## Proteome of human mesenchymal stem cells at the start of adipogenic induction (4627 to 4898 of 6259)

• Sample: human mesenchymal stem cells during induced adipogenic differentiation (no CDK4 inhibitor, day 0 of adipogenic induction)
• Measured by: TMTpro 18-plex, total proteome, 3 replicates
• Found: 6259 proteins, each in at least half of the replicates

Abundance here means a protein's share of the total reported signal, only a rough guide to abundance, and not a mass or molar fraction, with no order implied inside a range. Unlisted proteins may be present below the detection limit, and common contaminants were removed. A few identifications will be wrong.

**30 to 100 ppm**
• ABCB10
• ABHD17B
• ABT1
• ACOT2
• ADAM15
• ADAM17
• ADGRL2
• ANKRD12
• ARAF
• ASDURF
• ATAT1
• ATG101
• ATG13
• ATP11B
• ATP9B
• ATPAF1
• B3GLCT
• BACC1
• BCAT2
• BCOR
• BICC1
• BMI1
• BORCS7
• BRAT1
• BRD8
• C1orf198
• C1R
• CARD10
• CCDC117
• CCDC71L
• CCNA2
• CCNY
• CCS
• CDC42EP1
• CDIN1
• CDK14
• CENPV
• CEP57
• CHMP6
• CISD2
• CLTCL1
• CNTRL
• COMMD2
• COQ9
• CPM
• CSNK1G1
• CTBS
• CUTC
• CWF19L1
• CYBRD1
• DDA1
• DDX28
• DHPS
• DPP4
• E2F4
• ECI1
• EIF2AK3
• ELAVL1
• ELL
• ENSA
• EPHB2
• FMNL1
• FSD1
• FZR1
• GALNS
• GALNT10
• GGNBP2
• GLCE
• GLMN
• GMEB2
• GNB4
• GNPTAB
• GTDC1
• GTF2H4
• GULP1
• HAUS3
• HAUS4
• HIBCH
• HSCB
• HSPA1L
• HSPA2
• ITPKC
• KIF26B
• KIF2C
• KMT2E
• KYNU
• LIMS4
• LIPA
• LRRC8A
• LRRC8D
• LSM7
• MAML2
• MAPK13
• MBD4
• MFF
• MIPEP
• MOB4
• MPV17
• MRPL46
• MRPL53
• MRPL58
• MRPS2
• MRPS24
• MT1F
• MYD88
• MYL9
• NAT1
• NCEH1
• NOL7
• NOPCHAP1
• NOTCH3
• NQO2
• NSL1
• NSUN6
• NUBP2
• NUMBL
• NXN
• OBI1
• PAF1
• PCYOX1L
• PET100
• PEX1
• PEX5
• PODN
• POLB
• PON2
• PPCS
• PPIE
• PPP3R1
• PSMB8
• PSMG1
• PTPMT1
• PTPN2
• PXK
• QSOX1
• RAB27A
• RABGAP1L
• RALA
• RAP1A
• RBMX2
• RDH11
• RFC5
• RFX1
• RLIG1
• RNF185
• RPP25L
• RSRC2
• RYBP
• SAMM50
• SELENOO
• SELENOS
• SENP6
• SERPINB8
• SLC2A3
• SLC4A2
• SLX9
• SMURF2
• SRSF5
• SRXN1
• STRADA
• SYNPO2
• TACC3
• TFCP2
• TK1
• TNFRSF1A
• TRIM38
• TRMT2A
• TTF2
• TTI2
• TWNK
• UBQLN2
• UNC119B
• UXS1
• VMAC
• VRK1
• WARS2
• WASF3
• WDFY1
• WDR24
• WDR4
• WDR7
• XXYLT1
• YES1
• ZBTB10
• ZBTB11
• ZHX3
• ZMAT3
• ZNF280D
• ZNF571

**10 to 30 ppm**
• AAR2
• AKT1S1
• ALKBH8
• ANKMY2
• AP4M1
• ATP11C
• ATP7A
• AXL
• BGN
• C11orf54
• CCSER2
• CERS2
• CHCHD6
• COL4A1
• COQ8B
• DDTL
• DENND6A
• DNAJC17
• DNLZ
• DUSP3
• DZIP3
• ENPP2
• FAIM
• FAM120C
• FASTKD5
• FER1L6
• FRAS1
• GALNT1
• GSS
• GTF3C3
• HLA-E
• HYCC1
• ISOC2
• KHDC4
• LIG4
• LNPEP
• LRP10
• MAP3K7
• MBD1
• MRPL20
• NAA16
• NCKIPSD
• NDUFB5
• NPR1
• NRBP2
• PABIR1
• PANX1
• PARP9
• PDCL3
• PELO
• PHTF1
• PIN1
• PKLR
• PLGRKT
• PRIMPOL
• RAPGEF6
• RASAL2
• RELB
• SCAMP4
• SGF29
• SH3BP5L
• SIRT3
• SLC30A6
• SNRPGP15
• SUFU
• TAMM41
• TBC1D7
• TBL1XR1
• TCHP
• THG1L
• TMED1
• TMEM168
• TMSB4X
• TMX2
• TPRKB
• TTC19
• TTC7A
• UBE2E3
• UBR3
• UHRF2
• XPR1
• ZBTB21
• ZFAND5